# Transformer 2 alpha homolog (tra2a), Danio rerio

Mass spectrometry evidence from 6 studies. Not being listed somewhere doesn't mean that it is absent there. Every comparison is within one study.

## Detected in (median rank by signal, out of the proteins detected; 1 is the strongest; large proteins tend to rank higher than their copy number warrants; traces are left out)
- liver	#1500 of 5200 (1 study)
- larva	#1700 of 6000 (1 study)
- PAC2 cells	#2000 of 6400 (1 study)
- larval trunk	#2000 of 5700 (1 study)
- endothelial cells	#1200 of 2000 (1 study)
- sperm	#2900 of 4700 (1 study)